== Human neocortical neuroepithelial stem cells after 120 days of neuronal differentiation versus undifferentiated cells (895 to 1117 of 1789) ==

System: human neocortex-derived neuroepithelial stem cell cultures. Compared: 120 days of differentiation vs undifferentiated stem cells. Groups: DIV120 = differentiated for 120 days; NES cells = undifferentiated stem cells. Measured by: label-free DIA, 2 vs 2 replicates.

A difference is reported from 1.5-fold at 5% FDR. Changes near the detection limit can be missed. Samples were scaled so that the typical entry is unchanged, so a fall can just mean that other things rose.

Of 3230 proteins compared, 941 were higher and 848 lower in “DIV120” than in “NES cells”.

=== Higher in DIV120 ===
- VAMP2, Vesicle-associated membrane protein 2 [P63027]: 2.6-fold, 2/2 agree
- ATP1A3, Sodium/potassium-transporting ATPase subunit alpha-3 [P13637]: 2.6-fold, 2/2 agree
- SIPA1L1, Signal-induced proliferation-associated 1-like protein 1 [O43166]: 2.6-fold, 2/2 agree
- ANK3, Ankyrin-3 [Q12955]: 2.6-fold, 2/2 agree
- NFIB, Nuclear factor 1 B-type [O00712]: 2.6-fold, 2/2 agree
- RUFY3, Protein RUFY3 [Q7L099]: 2.6-fold, 2/2 agree
- MAP2K6, Dual specificity mitogen-activated protein kinase kinase 6 [P52564]: 2.6-fold, 2/2 agree
- DDRGK1, DDRGK domain-containing protein 1 [Q96HY6]: 2.6-fold, 2/2 agree
- LONP1, Lon protease homolog, mitochondrial [P36776]: 2.6-fold, 2/2 agree
- GOT2, Aspartate aminotransferase, mitochondrial [P00505]: 2.6-fold, 2/2 agree
- COX6B1, Cytochrome c oxidase subunit 6B1 [P14854]: 2.6-fold, 2/2 agree
- SEPTIN8, Septin-8 [Q92599]: 2.6-fold, 2/2 agree
- HP1BP3, Heterochromatin protein 1-binding protein 3 [Q5SSJ5]: 2.6-fold, 2/2 agree
- GSTK1, Glutathione S-transferase kappa 1 [Q9Y2Q3]: 2.6-fold, 2/2 agree
- CARD19, Caspase recruitment domain-containing protein 19 [Q96LW7]: 2.6-fold, 2/2 agree
- PFKFB2, 6-phosphofructo-2-kinase/fructose-2,6-bisphosphatase 2 [O60825]: 2.6-fold, 2/2 agree
- UFC1, Ubiquitin-fold modifier-conjugating enzyme 1 [Q9Y3C8]: 2.6-fold, 2/2 agree
- MICOS10, MICOS complex subunit MIC10 [Q5TGZ0]: 2.5-fold, 2/2 agree
- ACAA2, 3-ketoacyl-CoA thiolase, mitochondrial [P42765]: 2.5-fold, 2/2 agree
- PNPLA8, Calcium-independent phospholipase A2-gamma [Q9NP80]: 2.5-fold, 2/2 agree
- ALDH1A1, Aldehyde dehydrogenase 1A1 [P00352]: 2.5-fold, 2/2 agree
- RAB5B, Ras-related protein Rab-5B [P61020]: 2.5-fold, 2/2 agree
- TUFM, Elongation factor Tu, mitochondrial [P49411]: 2.5-fold, 2/2 agree
- ARHGAP12, Rho GTPase-activating protein 12 [Q8IWW6]: 2.5-fold, 2/2 agree
- ITM2C, Integral membrane protein 2C [Q9NQX7]: 2.5-fold, 2/2 agree
- PDHX, Pyruvate dehydrogenase protein X component, mitochondrial [O00330]: 2.5-fold, 2/2 agree
- ACAD11, Acyl-CoA dehydrogenase family member 11 [Q709F0]: 2.5-fold, 2/2 agree
- MTX3, Metaxin-3 [Q5HYI7]: 2.5-fold, 2/2 agree
- FXN, Frataxin, mitochondrial [Q16595]: 2.5-fold, 2/2 agree
- CLIP2, CAP-Gly domain-containing linker protein 2 [Q9UDT6]: 2.5-fold, 2/2 agree
- NME7, Nucleoside diphosphate kinase homolog 7 [Q9Y5B8]: 2.5-fold, 2/2 agree
- PRKCA, Protein kinase C alpha type [P17252]: 2.5-fold, 2/2 agree
- H6PD, GDH/6PGL endoplasmic bifunctional protein [O95479]: 2.5-fold, 2/2 agree
- CHMP2A, Charged multivesicular body protein 2a [O43633]: 2.5-fold, 2/2 agree
- BCKDK, Branched-chain alpha-ketoacid dehydrogenase kinase [O14874]: 2.5-fold, 2/2 agree
- DPY19L4, Probable C-mannosyltransferase DPY19L4 [Q7Z388]: 2.5-fold, 2/2 agree
- CHCHD2, Coiled-coil-helix-coiled-coil-helix domain-containing protein 2 [Q9Y6H1]: 2.5-fold, 2/2 agree
- COX4I1, Cytochrome c oxidase subunit 4 isoform 1, mitochondrial [P13073]: 2.5-fold, 2/2 agree
- SPARC, SPARC [P09486]: 2.5-fold, 2/2 agree
- COASY, Bifunctional coenzyme A synthase [Q13057]: 2.5-fold, 2/2 agree
- LLGL1, Lethal(2) giant larvae protein homolog 1 [Q15334]: 2.5-fold, 2/2 agree
- CHCHD2P9, Putative coiled-coil-helix-coiled-coil-helix domain-containing protein CHCHD2P9, mitochondrial [Q5T1J5]: 2.5-fold, 2/2 agree
- GNA13, Guanine nucleotide-binding protein subunit alpha-13 [Q14344]: 2.5-fold, 2/2 agree
- TMEM43, Transmembrane protein 43 [Q9BTV4]: 2.5-fold, 2/2 agree
- SLC30A1, Proton-coupled zinc antiporter SLC30A1 [Q9Y6M5]: 2.5-fold, 2/2 agree
- DIP2B, Disco-interacting protein 2 homolog B [Q9P265]: 2.5-fold, 2/2 agree
- SLC12A9, Solute carrier family 12 member 9 [Q9BXP2]: 2.5-fold, 2/2 agree
- DDAH1, N(G),N(G)-dimethylarginine dimethylaminohydrolase 1 [O94760]: 2.4-fold, 2/2 agree
- PIP4P1, Type 1 phosphatidylinositol 4,5-bisphosphate 4-phosphatase [Q86T03]: 2.4-fold, 2/2 agree
- CCDC90B, Coiled-coil domain-containing protein 90B, mitochondrial [Q9GZT6]: 2.4-fold, 2/2 agree
- NHERF1, Na(+)/H(+) exchange regulatory cofactor NHE-RF1 [O14745]: 2.4-fold, 2/2 agree
- FPGT, Fucose-1-phosphate guanylyltransferase [O14772]: 2.4-fold, 2/2 agree
- RMDN3, Regulator of microtubule dynamics protein 3 [Q96TC7]: 2.4-fold, 2/2 agree
- CD9, CD9 antigen [P21926]: 2.4-fold, 2/2 agree
- RAP1A, Ras-related protein Rap-1A [P62834]: 2.4-fold, 2/2 agree
- DIP2C, Disco-interacting protein 2 homolog C [Q9Y2E4]: 2.4-fold, 2/2 agree
- DLD, Dihydrolipoyl dehydrogenase, mitochondrial [P09622]: 2.4-fold, 2/2 agree
- GNA12, Guanine nucleotide-binding protein subunit alpha-12 [Q03113]: 2.4-fold, 2/2 agree
- STX12, Syntaxin-12 [Q86Y82]: 2.4-fold, 2/2 agree
- LRRC57, Leucine-rich repeat-containing protein 57 [Q8N9N7]: 2.4-fold, 2/2 agree
- WFS1, Wolframin [O76024]: 2.4-fold, 2/2 agree
- VAMP3, Vesicle-associated membrane protein 3 [Q15836]: 2.4-fold, 2/2 agree
- SPECC1, Cytospin-B [Q5M775]: 2.4-fold, 2/2 agree
- PPP2CB, Serine/threonine-protein phosphatase 2A catalytic subunit beta isoform [P62714]: 2.4-fold, 2/2 agree
- SEL1L, Protein sel-1 homolog 1 [Q9UBV2]: 2.4-fold, 2/2 agree
- LYN, Tyrosine-protein kinase Lyn [P07948]: 2.4-fold, 2/2 agree
- PDHB, Pyruvate dehydrogenase E1 component subunit beta, mitochondrial [P11177]: 2.4-fold, 2/2 agree
- SLC35F6, Solute carrier family 35 member F6 [Q8N357]: 2.4-fold, 2/2 agree
- ACAD9, Complex I assembly factor ACAD9, mitochondrial [Q9H845]: 2.4-fold, 2/2 agree
- GNA14, Guanine nucleotide-binding protein subunit alpha-14 [O95837]: 2.4-fold, 2/2 agree
- GFM2, Ribosome-releasing factor 2, mitochondrial [Q969S9]: 2.4-fold, 2/2 agree
- WNK2, Serine/threonine-protein kinase WNK2 [Q9Y3S1]: 2.4-fold, 2/2 agree
- GPX8, Probable glutathione peroxidase 8 [Q8TED1]: 2.4-fold, 2/2 agree
- ASRGL1, Isoaspartyl peptidase/L-asparaginase [Q7L266]: 2.4-fold, 2/2 agree
- AP3M2, AP-3 complex subunit mu-2 [P53677]: 2.4-fold, 2/2 agree
- TP53RK, EKC/KEOPS complex subunit TP53RK [Q96S44]: 2.4-fold, 2/2 agree
- LYPLAL1, Lysophospholipase-like protein 1 [Q5VWZ2]: 2.4-fold, 2/2 agree
- HTRA2, Serine protease HTRA2, mitochondrial [O43464]: 2.4-fold, 2/2 agree
- PTGFRN, Prostaglandin F2 receptor negative regulator [Q9P2B2]: 2.4-fold, 2/2 agree
- BCKDHB, 2-oxoisovalerate dehydrogenase subunit beta, mitochondrial [P21953]: 2.4-fold, 2/2 agree
- PDCD6, Programmed cell death protein 6 [O75340]: 2.4-fold, 2/2 agree
- DNAJC11, DnaJ homolog subfamily C member 11 [Q9NVH1]: 2.3-fold, 2/2 agree
- PRKCB, Protein kinase C beta type [P05771]: 2.3-fold, 2/2 agree
- ACTR2, Actin-related protein 2 [P61160]: 2.3-fold, 2/2 agree
- DARS2, Aspartate--tRNA ligase, mitochondrial [Q6PI48]: 2.3-fold, 2/2 agree
- ACADM, Medium-chain specific acyl-CoA dehydrogenase, mitochondrial [P11310]: 2.3-fold, 2/2 agree
- PRKRA, Interferon-inducible double-stranded RNA-dependent protein kinase activator A [O75569]: 2.3-fold, 2/2 agree
- ECI2, Enoyl-CoA delta isomerase 2 [O75521]: 2.3-fold, 2/2 agree
- RHOB, Rho-related GTP-binding protein RhoB [P62745]: 2.3-fold, 2/2 agree
- VDAC3, Non-selective voltage-gated ion channel VDAC3 [Q9Y277]: 2.3-fold, 2/2 agree
- PDHA2, Pyruvate dehydrogenase E1 component subunit alpha, testis-specific form, mitochondrial [P29803]: 2.3-fold, 2/2 agree
- NEU1, Sialidase-1 [Q99519]: 2.3-fold, 2/2 agree
- GNB2, Guanine nucleotide-binding protein G(I)/G(S)/G(T) subunit beta-2 [P62879]: 2.3-fold, 2/2 agree
- HPCAL1, Hippocalcin-like protein 1 [P37235]: 2.3-fold, 2/2 agree
- HSDL1, Inactive hydroxysteroid dehydrogenase-like protein 1 [Q3SXM5]: 2.3-fold, 2/2 agree
- MDH2, Malate dehydrogenase, mitochondrial [P40926]: 2.3-fold, 2/2 agree
- KANK2, KN motif and ankyrin repeat domain-containing protein 2 [Q63ZY3]: 2.3-fold, 2/2 agree
- ASPH, Aspartyl/asparaginyl beta-hydroxylase [Q12797]: 2.3-fold, 2/2 agree
- PRKCD, Protein kinase C delta type [Q05655]: 2.3-fold, 2/2 agree
- SPARCL1, SPARC-like protein 1 [Q14515]: 2.3-fold, 2/2 agree
- ETHE1, Persulfide dioxygenase ETHE1, mitochondrial [O95571]: 2.3-fold, 2/2 agree
- TMLHE, Trimethyllysine dioxygenase, mitochondrial [Q9NVH6]: 2.3-fold, 2/2 agree
- CNOT9, CCR4-NOT transcription complex subunit 9 [Q92600]: 2.3-fold, 2/2 agree
- WNK1, Serine/threonine-protein kinase WNK1 [Q9H4A3]: 2.3-fold, 2/2 agree
- HSPA9, Stress-70 protein, mitochondrial [P38646]: 2.3-fold, 2/2 agree
- AASS, Alpha-aminoadipic semialdehyde synthase, mitochondrial [Q9UDR5]: 2.3-fold, 2/2 agree
- PNPT1, Polyribonucleotide nucleotidyltransferase 1, mitochondrial [Q8TCS8]: 2.3-fold, 2/2 agree
- CROCC, Rootletin [Q5TZA2]: 2.3-fold, 2/2 agree
- CDK5RAP3, CDK5 regulatory subunit-associated protein 3 [Q96JB5]: 2.3-fold, 2/2 agree
- PARD6B, Partitioning defective 6 homolog beta [Q9BYG5]: 2.3-fold, 2/2 agree
- CUL5, Cullin-5 [Q93034]: 2.3-fold, 2/2 agree
- ANKFY1, Rabankyrin-5 [Q9P2R3]: 2.3-fold, 2/2 agree

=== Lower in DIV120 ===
- BAG2, BAG family molecular chaperone regulator 2 [O95816]: 2-fold, 2/2 agree
- PNKP, Bifunctional polynucleotide phosphatase/kinase [Q96T60]: 2-fold, 2/2 agree
- RNF20, E3 ubiquitin-protein ligase BRE1A [Q5VTR2]: 2-fold, 2/2 agree
- HLA-C, HLA class I histocompatibility antigen, C alpha chain [P10321]: 2-fold, 2/2 agree
- CTR9, RNA polymerase-associated protein CTR9 homolog [Q6PD62]: 2-fold, 2/2 agree
- NT5DC1, 5'-nucleotidase domain-containing protein 1 [Q5TFE4]: 2-fold, 2/2 agree
- TCP1, T-complex protein 1 subunit alpha [P17987]: 2-fold, 2/2 agree
- DYNC1LI1, Cytoplasmic dynein 1 light intermediate chain 1 [Q9Y6G9]: 2-fold, 2/2 agree
- EIF3C, Eukaryotic translation initiation factor 3 subunit C [Q99613]: 2-fold, 2/2 agree
- RPL17, Large ribosomal subunit protein uL22 [P18621]: 2-fold, 2/2 agree
- EIF3K, Eukaryotic translation initiation factor 3 subunit K [Q9UBQ5]: 2-fold, 2/2 agree
- G3BP1, Ras GTPase-activating protein-binding protein 1 [Q13283]: 2-fold, 2/2 agree
- NUFIP2, FMR1-interacting protein NUFIP2 [Q7Z417]: 2-fold, 2/2 agree
- SNRPB2, U2 small nuclear ribonucleoprotein B'' [P08579]: 2-fold, 2/2 agree
- DDX3X, ATP-dependent RNA helicase DDX3X [O00571]: 2-fold, 2/2 agree
- SRM, Spermidine synthase [P19623]: 2-fold, 2/2 agree
- ADAM9, Disintegrin and metalloproteinase domain-containing protein 9 [Q13443]: 2-fold, 2/2 agree
- PIN4, Peptidyl-prolyl cis-trans isomerase NIMA-interacting 4 [Q9Y237]: 2-fold, 2/2 agree
- NKX2-1, Homeobox protein Nkx-2.1 [P43699]: 2-fold, 2/2 agree
- CUL2, Cullin-2 [Q13617]: 2-fold, 2/2 agree
- WDR3, WD repeat-containing protein 3 [Q9UNX4]: 2-fold, 2/2 agree
- UBE2L3, Ubiquitin-conjugating enzyme E2 L3 [P68036]: 2-fold, 2/2 agree
- BICD2, Protein bicaudal D homolog 2 [Q8TD16]: 2-fold, 2/2 agree
- UBE2V1, Ubiquitin-conjugating enzyme E2 variant 1 [Q13404]: 2-fold, 2/2 agree
- RPS28, Small ribosomal subunit protein eS28 [P62857]: 2-fold, 2/2 agree
- TMUB1, Transmembrane and ubiquitin-like domain-containing protein 1 [Q9BVT8]: 2-fold, 2/2 agree
- H1-0, Histone H1.0 [P07305]: 1.9-fold, 2/2 agree
- KHDRBS1, KH domain-containing, RNA-binding, signal transduction-associated protein 1 [Q07666]: 1.9-fold, 2/2 agree
- LIMA1, LIM domain and actin-binding protein 1 [Q9UHB6]: 1.9-fold, 2/2 agree
- IDE, Insulin-degrading enzyme [P14735]: 1.9-fold, 2/2 agree
- ARPC5, Actin-related protein 2/3 complex subunit 5 [O15511]: 1.9-fold, 2/2 agree
- PKM, Pyruvate kinase PKM [P14618]: 1.9-fold, 2/2 agree
- GARS1, Glycine--tRNA ligase [P41250]: 1.9-fold, 2/2 agree
- SUPT16H, FACT complex subunit SPT16 [Q9Y5B9]: 1.9-fold, 2/2 agree
- UBQLN2, Ubiquilin-2 [Q9UHD9]: 1.9-fold, 2/2 agree
- EPS8, Epidermal growth factor receptor kinase substrate 8 [Q12929]: 1.9-fold, 2/2 agree
- ZDHHC20, Palmitoyltransferase ZDHHC20 [Q5W0Z9]: 1.9-fold, 2/2 agree
- NAP1L4, Nucleosome assembly protein 1-like 4 [Q99733]: 1.9-fold, 2/2 agree
- TP53I3, Quinone oxidoreductase PIG3 [Q53FA7]: 1.9-fold, 2/2 agree
- FKBP1A, Peptidyl-prolyl cis-trans isomerase FKBP1A [P62942]: 1.9-fold, 2/2 agree
- TLN2, Talin-2 [Q9Y4G6]: 1.9-fold, 2/2 agree
- ERO1A, ERO1-like protein alpha [Q96HE7]: 1.9-fold, 2/2 agree
- CCT3, T-complex protein 1 subunit gamma [P49368]: 1.9-fold, 2/2 agree
- UCHL5, Ubiquitin carboxyl-terminal hydrolase isozyme L5 [Q9Y5K5]: 1.9-fold, 2/2 agree
- BRI3BP, BRI3-binding protein [Q8WY22]: 1.9-fold, 2/2 agree
- RPS5, Small ribosomal subunit protein uS7 [P46782]: 1.9-fold, 2/2 agree
- KLC2, Kinesin light chain 2 [Q9H0B6]: 1.9-fold, 2/2 agree
- TXNDC17, Thioredoxin domain-containing protein 17 [Q9BRA2]: 1.9-fold, 2/2 agree
- TMEM30A, Cell cycle control protein 50A [Q9NV96]: 1.9-fold, 2/2 agree
- EIF4H, Eukaryotic translation initiation factor 4H [Q15056]: 1.9-fold, 2/2 agree
- RPS20, Small ribosomal subunit protein uS10 [P60866]: 1.9-fold, 2/2 agree
- IGF2BP1, Insulin-like growth factor 2 mRNA-binding protein 1 [Q9NZI8]: 1.9-fold, 2/2 agree
- LBR, Delta(14)-sterol reductase LBR [Q14739]: 1.9-fold, 2/2 agree
- RPL34, Large ribosomal subunit protein eL34 [P49207]: 1.9-fold, 2/2 agree
- INF2, Inverted formin-2 [Q27J81]: 1.9-fold, 2/2 agree
- RPS3A, Small ribosomal subunit protein eS1 [P61247]: 1.9-fold, 2/2 agree
- UBE3A, Ubiquitin-protein ligase E3A [Q05086]: 1.9-fold, 2/2 agree
- TBCC, Tubulin-specific chaperone C [Q15814]: 1.9-fold, 2/2 agree
- UBQLN1, Ubiquilin-1 [Q9UMX0]: 1.9-fold, 2/2 agree
- FERMT2, Fermitin family homolog 2 [Q96AC1]: 1.9-fold, 2/2 agree
- SERPINB8, Serpin B8 [P50452]: 1.9-fold, 2/2 agree
- RPSA, Small ribosomal subunit protein uS2 [P08865]: 1.9-fold, 2/2 agree
- CD2AP, CD2-associated protein [Q9Y5K6]: 1.9-fold, 2/2 agree
- FKBP10, Peptidyl-prolyl cis-trans isomerase FKBP10 [Q96AY3]: 1.9-fold, 2/2 agree
- USP39, Ubiquitin carboxyl-terminal hydrolase 39 [Q53GS9]: 1.9-fold, 2/2 agree
- HDAC3, Histone deacetylase 3 [O15379]: 1.9-fold, 2/2 agree
- AAMDC, Mth938 domain-containing protein [Q9H7C9]: 1.9-fold, 2/2 agree
- PPP1R7, Protein phosphatase 1 regulatory subunit 7 [Q15435]: 1.9-fold, 2/2 agree
- M6PR, Cation-dependent mannose-6-phosphate receptor [P20645]: 1.9-fold, 2/2 agree
- DEK, Protein DEK [P35659]: 1.9-fold, 2/2 agree
- YWHAH, 14-3-3 protein eta [Q04917]: 1.9-fold, 2/2 agree
- PAK2, Serine/threonine-protein kinase PAK 2 [Q13177]: 1.9-fold, 2/2 agree
- IPO9, Importin-9 [Q96P70]: 1.9-fold, 2/2 agree
- EIF5, Eukaryotic translation initiation factor 5 [P55010]: 1.9-fold, 2/2 agree
- GART, Trifunctional purine biosynthetic protein adenosine-3 [P22102]: 1.9-fold, 2/2 agree
- GCN1, Stalled ribosome sensor GCN1 [Q92616]: 1.9-fold, 2/2 agree
- VAV2, Guanine nucleotide exchange factor VAV2 [P52735]: 1.9-fold, 2/2 agree
- IPO11, Importin-11 [Q9UI26]: 1.9-fold, 2/2 agree
- CUL1, Cullin-1 [Q13616]: 1.9-fold, 2/2 agree
- PDLIM4, PDZ and LIM domain protein 4 [P50479]: 1.9-fold, 2/2 agree
- EIF3M, Eukaryotic translation initiation factor 3 subunit M [Q7L2H7]: 1.9-fold, 2/2 agree
- MTA2, Metastasis-associated protein MTA2 [O94776]: 1.9-fold, 2/2 agree
- ABCF2, ATP-binding cassette sub-family F member 2 [Q9UG63]: 1.9-fold, 2/2 agree
- ZMYM4, Zinc finger MYM-type protein 4 [Q5VZL5]: 1.9-fold, 2/2 agree
- FSCN1, Fascin [Q16658]: 1.9-fold, 2/2 agree
- PAWR, PRKC apoptosis WT1 regulator protein [Q96IZ0]: 1.9-fold, 2/2 agree
- CCT7, T-complex protein 1 subunit eta [Q99832]: 1.9-fold, 2/2 agree
- MTHFD1L, Monofunctional C1-tetrahydrofolate synthase, mitochondrial [Q6UB35]: 1.9-fold, 2/2 agree
- RANBP6, Ran-binding protein 6 [O60518]: 1.9-fold, 2/2 agree
- VKORC1L1, Vitamin K epoxide reductase complex subunit 1-like protein 1 [Q8N0U8]: 1.9-fold, 2/2 agree
- SEC61B, Protein transport protein Sec61 subunit beta [P60468]: 1.9-fold, 2/2 agree
- RPL32, Large ribosomal subunit protein eL32 [P62910]: 1.9-fold, 2/2 agree
- CCT2, T-complex protein 1 subunit beta [P78371]: 1.8-fold, 2/2 agree
- PPME1, Protein phosphatase methylesterase 1 [Q9Y570]: 1.8-fold, 2/2 agree
- ABCF1, ATP-binding cassette sub-family F member 1 [Q8NE71]: 1.8-fold, 2/2 agree
- MPRIP, Myosin phosphatase Rho-interacting protein [Q6WCQ1]: 1.8-fold, 2/2 agree
- CACYBP, Calcyclin-binding protein [Q9HB71]: 1.8-fold, 2/2 agree
- HLA-A, HLA class I histocompatibility antigen, A alpha chain [P04439]: 1.8-fold, 2/2 agree
- TRIM28, Transcription intermediary factor 1-beta [Q13263]: 1.8-fold, 2/2 agree
- CRABP2, Cellular retinoic acid-binding protein 2 [P29373]: 1.8-fold, 2/2 agree
- EIF3I, Eukaryotic translation initiation factor 3 subunit I [Q13347]: 1.8-fold, 2/2 agree
- CPOX, Oxygen-dependent coproporphyrinogen-III oxidase, mitochondrial [P36551]: 1.8-fold, 2/2 agree
- ACSS2, Acetyl-coenzyme A synthetase, cytoplasmic [Q9NR19]: 1.8-fold, 2/2 agree
- DPP3, Dipeptidyl peptidase 3 [Q9NY33]: 1.8-fold, 2/2 agree
- EEF1D, Elongation factor 1-delta [P29692]: 1.8-fold, 2/2 agree
- EIF3L, Eukaryotic translation initiation factor 3 subunit L [Q9Y262]: 1.8-fold, 2/2 agree
- ILKAP, Integrin-linked kinase-associated serine/threonine phosphatase 2C [Q9H0C8]: 1.8-fold, 2/2 agree
- ELP1, Elongator complex protein 1 [O95163]: 1.8-fold, 2/2 agree
- TBC1D10B, TBC1 domain family member 10B [Q4KMP7]: 1.8-fold, 2/2 agree
- FXR2, RNA-binding protein FXR2 [P51116]: 1.8-fold, 2/2 agree
- NUP98, Nuclear pore complex protein Nup98-Nup96 [P52948]: 1.8-fold, 2/2 agree